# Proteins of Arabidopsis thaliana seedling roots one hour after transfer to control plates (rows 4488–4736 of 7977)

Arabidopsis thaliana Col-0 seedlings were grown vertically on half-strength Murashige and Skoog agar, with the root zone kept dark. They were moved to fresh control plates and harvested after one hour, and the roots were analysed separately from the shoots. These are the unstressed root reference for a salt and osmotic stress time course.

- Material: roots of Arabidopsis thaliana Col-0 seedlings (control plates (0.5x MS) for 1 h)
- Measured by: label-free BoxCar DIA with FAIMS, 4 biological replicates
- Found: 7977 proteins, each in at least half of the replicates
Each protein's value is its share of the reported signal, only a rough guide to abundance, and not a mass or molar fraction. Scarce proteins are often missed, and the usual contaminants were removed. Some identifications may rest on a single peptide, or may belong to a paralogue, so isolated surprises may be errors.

rank	gene or accession	protein name	share (ppm)
4488	AT2G44710	RNA-binding (RRM/RBD/RNP motifs) family protein	25
4489	At5g10290	Probable LRR receptor-like serine/threonine-protein kinase At5g10290	25
4490	SDF2	Stromal cell-derived factor 2-like protein	25
4491	CDC73	Protein CDC73 homolog	25
4492	At2g38580	Mitochondrial ATP synthase D chain-related protein	25
4493	AT3G59490	Uncharacterized protein	25
4494	At3g47200	UPF0481 protein At3g47200	25
4495	IQD28	Protein IQ-DOMAIN 28	25
4496	MOS14	Transportin MOS14	25
4497	NOC2	Nucleolar complex-associated protein 2	25
4498	VHA-F	V-type proton ATPase subunit F	25
4499	At5g04440	RAP release 2%2C galactose-binding-like domain protein%2C putative (DUF1997)	25
4500	AT1G01170	ozone-responsive stress-like protein (DUF1138)	25
4501	PER42	Peroxidase 42	25
4502	PNP1	Polyribonucleotide nucleotidyltransferase 1, chloroplastic	25
4503	RBP47B	Polyadenylate-binding protein RBP47B	25
4504	PEP7	Elicitor peptide 7	25
4505	At5g41770	crooked neck protein%2C putative / cell cycle protein	25
4506	At3g44820	BTB/POZ domain-containing protein At3g44820	25
4507	NTRC	NADPH-dependent thioredoxin reductase 3	25
4508	CUTA	Protein CutA, chloroplastic	25
4509	At4g24160	1-acylglycerol-3-phosphate O-acyltransferase	25
4510	HSL1	Receptor-like protein kinase HSL1	25
4511	RPL2-C	Large ribosomal subunit protein uL2my, C-terminal part	25
4512	At5g42720	Glycosyl hydrolase family 17 protein	25
4513	GC5	Golgin candidate 5	25
4514	BSK3	Serine/threonine-protein kinase BSK3	25
4515	At1g47840	Hexokinase-like 1 protein	25
4516	At2g04940	scramblase-like protein	25
4517	AT3G56210	ARM repeat superfamily protein	25
4518	MIP3	Sec1 family domain-containing protein MIP3	25
4519	At2g32850	Protein kinase superfamily protein	25
4520	At3g04470	Ankyrin repeat family protein	25
4521	IPMS1	2-isopropylmalate synthase 1, chloroplastic	25
4522	AT4G17140.3	pleckstrin homology (PH) domain-containing protein	25
4523	AT3G62290	ADP-ribosylation factor A1E	25
4524	At2g24440	selenium binding protein	25
4525	DJA6	Chaperone protein dnaJ A6, chloroplastic	25
4526	AT3G49800.1	BSD domain-containing protein	25
4527	CUL3A	Cullin-3A	25
4528	DHDPS1	4-hydroxy-tetrahydrodipicolinate synthase 1, chloroplastic	25
4529	At4g10480	Nascent polypeptide-associated complex subunit alpha-like protein 4	25
4530	At3g19120	PIF / Ping-Pong family of plant transposase	25
4531	At3g45830	nuclear factor kappa-B-binding-like protein	24
4532	At1g03730	pyrroline-5-carboxylate reductase	24
4533	TIC22L	Protein TIC 22-like, chloroplastic	24
4534	AAE18	Probable acyl-activating enzyme 18, peroxisomal	24
4535	ADT4	Arogenate dehydratase 4, chloroplastic	24
4536	PKP3	Plastidial pyruvate kinase 3, chloroplastic	24
4537	DXO1	NAD-capped RNA hydrolase DXO1	24
4538	ARID3	AT-rich interactive domain-containing protein 3	24
4539	CRK27	Cysteine-rich receptor-like protein kinase 27	24
4540	AT5G47860.1	Gut esterase (DUF1350)	24
4541	FTSH2	ATP-dependent zinc metalloprotease FTSH 2, chloroplastic	24
4542	At4g35150	O-methyltransferase family protein	24
4543	At3g15610	Transducin/WD40 repeat-like superfamily protein	24
4544	POT7	Potassium transporter 7	24
4545	LRX5	Leucine-rich repeat extensin-like protein 5	24
4546	At5g20600	ribosomal RNA processing-like protein	24
4547	GATB	Glutamyl-tRNA(Gln) amidotransferase subunit B, chloroplastic/mitochondrial	24
4548	GMII	Alpha-mannosidase 2	24
4549	SLK3/SLK1	Probable transcriptional regulator SLK3	24
4550	LACS3	Long chain acyl-CoA synthetase 3	24
4551	MSBP2	Membrane steroid-binding protein 2	24
4552	MED11	Mediator of RNA polymerase II transcription subunit 11	24
4553	YLS8	Thioredoxin-like protein YLS8	24
4554	TCP22	Transcription factor TCP22	24
4555	LPCAT2	Lysophospholipid acyltransferase 2	24
4556	MED33A	Mediator of RNA polymerase II transcription subunit 33A	24
4557	AT2G46560	transducin family protein / WD-40 repeat family protein	24
4558	AT1G50380	Prolyl oligopeptidase family protein	24
4559	PCMP-H92	Pentatricopeptide repeat-containing protein At5g16860	24
4560	UGT76E9	UDP-glycosyltransferase 76E9	24
4561	RGGB	RGG repeats nuclear RNA binding protein B	24
4562	PERK1	Proline-rich receptor-like protein kinase PERK1	24
4563	AT5G08450.1	zinc finger CCCH domain protein	24
4564	At3g12760	defective in cullin neddylation protein	24
4565	OSM34	Osmotin-like protein OSM34	24
4566	SRF6	Protein STRUBBELIG-RECEPTOR FAMILY 6	24
4567	AT3G22980	Ribosomal protein S5/Elongation factor G/III/V family protein	24
4568	At2g28360	SIT4 phosphatase-associated family protein	24
4569	RH35	DEAD-box ATP-dependent RNA helicase 35	24
4570	MLO1	MLO-like protein 1	24
4571	GLO4	Peroxisomal (S)-2-hydroxyacid oxidase GLO4	24
4572	WLIM2B	LIM domain-containing protein WLIM2b	24
4573	AT5G05570	transducin family protein / WD-40 repeat family protein	24
4574	RKL1	Probable inactive receptor kinase At1g48480	24
4575	PSA3	Photosystem I assembly factor PSA3, chloroplastic	24
4576	ESM1	GDSL esterase/lipase ESM1	24
4577	AHA11	ATPase 11, plasma membrane-type	24
4578	PDLP5	Plasmodesmata-located protein 5	24
4579	BCDH BETA1	2-oxoisovalerate dehydrogenase subunit beta 1, mitochondrial	24
4580	TOPP8	Serine/threonine-protein phosphatase PP1 isozyme 8	24
4581	REM13	B3 domain-containing protein REM13	24
4582	HDA19	Histone deacetylase 19	24
4583	BIO2	Biotin synthase, mitochondrial	24
4584	VIII-2	Myosin-2	24
4585	ALA10	Phospholipid-transporting ATPase 10	24
4586	PME47	Probable pectinesterase/pectinesterase inhibitor 47	24
4587	At1g27900	Probable pre-mRNA-splicing factor ATP-dependent RNA helicase DEAH4	24
4588	CUV	Pre-mRNA-splicing factor ATP-dependent RNA helicase DEAH7	24
4589	LA1	La protein 1	24
4590	BRIZ1	BRAP2 RING ZnF UBP domain-containing protein 1	24
4591	At3g27230	S-adenosyl-L-methionine-dependent methyltransferases superfamily protein	24
4592	SUC4	Sucrose transport protein SUC4	24
4593	At1g64760	Glucan endo-1,3-beta-glucosidase 8	24
4594	TMK1	Receptor protein kinase TMK1	24
4595	At5g37710	alpha/beta-Hydrolases superfamily protein	24
4596	BCA2	Beta carbonic anhydrase 2, chloroplastic	24
4597	PIR	Protein PIR	24
4598	At1g36730	Probable eukaryotic translation initiation factor 5-1	24
4599	At3g16760	Tetratricopeptide repeat (TPR)-like superfamily protein	24
4600	PFK1	ATP-dependent 6-phosphofructokinase 1	24
4601	ARL2	ADP-ribosylation factor-like protein 2	24
4602	AT3G07750.1	3'-5'-exoribonuclease family protein	24
4603	RAN4	GTP-binding nuclear protein Ran-4	24
4604	At3g49000	RNA polymerase III subunit RPC82 family protein	24
4605	MKP1	Protein-tyrosine-phosphatase MKP1	24
4606	CHX17	Cation/H(+) antiporter 17	24
4607	RPS17B	Small ribosomal subunit protein eS17y	24
4608	AT1G16560	Per1-like family protein	24
4609	SEC15A	Exocyst complex component SEC15A	24
4610	HHP4/HHP5	Heptahelical transmembrane protein 4	24
4611	CYB561C	Probable transmembrane ascorbate ferrireductase 3	24
4612	SCPL20	Serine carboxypeptidase-like 20	24
4613	AP3M	AP-3 complex subunit mu	24
4614	MSL1	Mechanosensitive ion channel protein 1, mitochondrial	24
4615	UEV1A	Ubiquitin-conjugating enzyme E2 variant 1A	24
4616	RH57	DEAD-box ATP-dependent RNA helicase 57	24
4617	At3g23540	alpha/beta-Hydrolases superfamily protein	24
4618	MPP10	M phase phosphoprotein 10	24
4619	AT3G51620	PAP/OAS1 substrate-binding domain superfamily	24
4620	BGAL8	Beta-galactosidase 8	24
4621	AHL19	AT-hook motif nuclear-localized protein 19	24
4622	PP2AB1	Serine/threonine protein phosphatase 2A 55 kDa regulatory subunit B alpha isoform	24
4623	PHYL1.1	Phytolongin Phyl1.1	23
4624	MPC1	Mitochondrial pyruvate carrier 1	23
4625	DEGP9	Protease Do-like 9	23
4626	At5g10050	NAD(P)-binding Rossmann-fold superfamily protein	23
4627	MAP70.1	Microtubule-associated protein 70-1	23
4628	CID7	Polyadenylate-binding protein-interacting protein 7	23
4629	RPS26C	Small ribosomal subunit protein eS26x	23
4630	AT5G38600.1	Proline-rich spliceosome-associated (PSP) family protein / zinc knuckle (CCHC-type) family protein	23
4631	NUP50A	Nuclear pore complex protein NUP50A	23
4632	At1g07550	Probable LRR receptor-like serine/threonine-protein kinase At1g07550	23
4633	AT2G20440	Ypt/Rab-GAP domain of gyp1p superfamily protein	23
4634	MEE23	Monolignol oxidoreductase AtBBE-like 15	23
4635	PRA1E	PRA1 family protein E	23
4636	AT3G26780.1	Phosphoglycerate mutase family protein	23
4637	BSH	Chromatin structure-remodeling complex protein BSH	23
4638	NAPRT1	Nicotinate phosphoribosyltransferase 1	23
4639	APY7	Probable apyrase 7	23
4640	PPA1	Soluble inorganic pyrophosphatase 1	23
4641	CSP2	Cold shock protein 2	23
4642	AT5G53620	RNA polymerase II degradation factor	23
4643	At1g43860	sequence-specific DNA binding transcription factor	23
4644	At5g19150	ATP-dependent (S)-NAD(P)H-hydrate dehydratase	23
4645	UGT73B5	UDP-glycosyltransferase 73B5	23
4646	PLC9	Phosphoinositide phospholipase C 9	23
4647	NANA	Aspartic proteinase NANA, chloroplast	23
4648	HSFA6b	Heat stress transcription factor A-6b	23
4649	AUXI1	Auxilin-related protein 1	23
4650	CYP18-2	Peptidyl-prolyl cis-trans isomerase CYP18-2	23
4651	GGP3	Gamma-glutamyl peptidase 3	23
4652	RAE1	Protein RAE1	23
4653	ERDJ3B	DnaJ protein ERDJ3B	23
4654	PNG1	Peptide-N(4)-(N-acetyl-beta-glucosaminyl)asparagine amidase	23
4655	PRORP3	Proteinaceous RNase P 3	23
4656	CIPK23	CBL-interacting serine/threonine-protein kinase 23	23
4657	TOP1A	DNA topoisomerase 1 alpha	23
4658	RBP47C	Polyadenylate-binding protein RBP47C	23
4659	IOS1	LRR receptor-like serine/threonine-protein kinase IOS1	23
4660	AT4G18230	UDP-N-acetylglucosamine transferase subunit ALG14-like protein	23
4661	FUT12	Putative fucosyltransferase-like protein	23
4662	ERF1-2	Eukaryotic peptide chain release factor subunit 1-2	23
4663	At4g17550	Putative glycerol-3-phosphate transporter 4	23
4664	AT1G35220	FAM91 carboxy-terminus protein	23
4665	At1g05205	hexokinase-1 protein	23
4666	FAR4	Probable fatty acyl-CoA reductase 4	23
4667	PP7	Serine/threonine-protein phosphatase 7	23
4668	At2g20330	Transducin/WD40 repeat-like superfamily protein	23
4669	AT5G54100.1	SPFH/Band 7/PHB domain-containing membrane-associated protein family	23
4670	CDS1	Phosphatidate cytidylyltransferase 1	23
4671	CLPB1	Chaperone protein ClpB1	23
4672	KPHMT1	3-methyl-2-oxobutanoate hydroxymethyltransferase 1, mitochondrial	23
4673	At1g51540	Galactose oxidase/kelch repeat superfamily protein	23
4674	At1g27150	Tetratricopeptide repeat (TPR)-like superfamily protein	23
4675	SBH1	Sphinganine C4-monooxygenase 1	23
4676	NIFU4	NifU-like protein 4, mitochondrial	23
4677	VPS24-1	Vacuolar protein sorting-associated protein 24 homolog 1	23
4678	SRF7	Protein STRUBBELIG-RECEPTOR FAMILY 7	23
4679	GI	Protein GIGANTEA	23
4680	EXPB1	Expansin-B1	23
4681	DEGP15	Putative Do-like 15 protein	23
4682	AT1G52540	Protein kinase superfamily protein	23
4683	At4g36150	Disease resistance protein (TIR-NBS-LRR class) family	23
4684	ACP2	Acyl carrier protein 2, chloroplastic	23
4685	AT1G36050	Endoplasmic reticulum vesicle transporter protein	23
4686	FUT6	Fucosyltransferase 6	23
4687	GFT1	GDP-fucose transporter 1	23
4688	At5g20970	HSP20-like chaperones superfamily protein	23
4689	CATHB3	Cathepsin B-like protease 3	23
4690	PANK1	Pantothenate kinase 1	23
4691	BOLA4	Protein BOLA4, chloroplastic/mitochondrial	23
4692	AT1G44835	YbaK/aminoacyl-tRNA synthetase-associated domain-containing protein	23
4693	At1g70870	Polyketide cyclase/dehydrase and lipid transport superfamily protein	23
4694	PER15	Peroxidase 15	23
4695	At1g34500	Probable long-chain-alcohol O-fatty-acyltransferase 9	23
4696	RDUF1	E3 ubiquitin-protein ligase RDUF1	23
4697	At1g45150	alpha-1%2C6-mannosyl-glycoprotein 2-beta-N-acetylglucosaminyltransferase	23
4698	At1g13690	(thale cress) hypothetical protein	23
4699	SAC9	Probable phosphoinositide phosphatase SAC9	23
4700	AT1G22200	Endoplasmic reticulum vesicle transporter protein	23
4701	PER49	Peroxidase 49	23
4702	SUS5	Sucrose synthase 5	23
4703	HOS1	E3 ubiquitin-protein ligase HOS1	23
4704	LCD	L-cysteine desulfhydrase	23
4705	UGT79B8	UDP-glycosyltransferase 79B8	23
4706	TAAC	Thylakoid ADP,ATP carrier protein, chloroplastic	23
4707	RPL26B	Large ribosomal subunit protein uL24y	23
4708	DHS	Deoxyhypusine synthase	23
4709	GER1	GDP-L-fucose synthase 1	23
4710	At3g03570	signal transducer%2C putative (DUF3550/UPF0682)	23
4711	CLPX1	CLP protease regulatory subunit CLPX1, mitochondrial	22
4712	AT3G24200.1	FAD/NAD(P)-binding oxidoreductase family protein	22
4713	At5g10060	ENTH/VHS family protein	22
4714	At4g31790	Probable diphthine methyl ester synthase	22
4715	SAR1B	Small COPII coat GTPase SAR1B	22
4716	AT4G10430	TMPIT-like protein	22
4717	At1g25375	Metallo-hydrolase/oxidoreductase superfamily protein	22
4718	At5g23110	Zinc finger%2C C3HC4 type (RING finger) family protein	22
4719	CDKF-1	Cyclin-dependent kinase F-1	22
4720	RACK1C	Small ribosomal subunit protein RACK1x	22
4721	AT3G13800	Metallo-hydrolase/oxidoreductase superfamily protein	22
4722	HSP70-8	Heat shock 70 kDa protein 8	22
4723	COBL8	COBRA-like protein 8	22
4724	XI-B	Myosin-8	22
4725	YIP4B	Protein YIP4b	22
4726	AT5G37630.1	ARM repeat superfamily protein	22
4727	At4g33760	Aspartate--tRNA ligase, chloroplastic/mitochondrial	22
4728	CYP40	Peptidyl-prolyl cis-trans isomerase CYP40	22
4729	At1g60770	Large ribosomal subunit protein mL101 (rPPR4)	22
4730	PAT1H2	Protein PAT1 homolog 2	22
4731	At3g55605	Mitochondrial glycoprotein family protein	22
4732	AT1G33490	E3 ubiquitin-protein ligase	22
4733	PME7	Probable pectinesterase/pectinesterase inhibitor 7	22
4734	RBL4	RHOMBOID-like protein 4	22
4735	At1g64490	DEK%2C chromatin associated protein	22
4736	OEP24A	Outer envelope pore protein 24A, chloroplastic	22